Title: C4B63_13g295 Putative pumilio/PUF RNA binding protein 6, Trypanosoma cruzi

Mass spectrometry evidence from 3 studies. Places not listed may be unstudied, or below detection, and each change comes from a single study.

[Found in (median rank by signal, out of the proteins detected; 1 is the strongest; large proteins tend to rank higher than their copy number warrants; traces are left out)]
trypomastigotes: #570 of 2300 (1 study)
cultured cells: #1000 of 3200 (1 study)
cultured cells (Trypanosoma cruzi with Rattus norvegicus): #1500 of 3100 (1 study)

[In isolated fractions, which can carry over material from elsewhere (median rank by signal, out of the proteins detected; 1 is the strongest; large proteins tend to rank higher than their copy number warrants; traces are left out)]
cultured cells, soluble fraction: #360 of 2000 (1 study)

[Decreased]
metacyclic trypomastigotes vs epimastigotes — Trypanosoma cruzi Sylvio X10 metacyclic trypomastigotes purified from culture vs Trypanosoma cruzi Sylvio X10 epimastigotes from axenic culture — 1.4× (n=4)
amastigotes vs epimastigotes — Trypanosoma cruzi Sylvio X10 amastigotes purified from infected H9-C2 cardiomyocyte cultures vs Trypanosoma cruzi Sylvio X10 epimastigotes from axenic culture — 1.8× (n=4)